**Cricetulus griseus I79_003174 – Pericentriolar material 1 protein [G3GZB3]**

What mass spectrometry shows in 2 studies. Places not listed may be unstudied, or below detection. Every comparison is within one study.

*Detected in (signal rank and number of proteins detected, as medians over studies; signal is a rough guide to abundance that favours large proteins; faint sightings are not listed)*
* CHO-K1GS cells; rank 1900 of 4700 (1 study)
* CHO-K1 cells; rank 3100 of 5000 (2 studies, 2400 to 3800)

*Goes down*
* non-antibody-producing CHO-K1GS cells grown in shake-flask culture; stationary phase (168 h) vs exponential growth phase (96 h): quantified only in Exponential (n=4)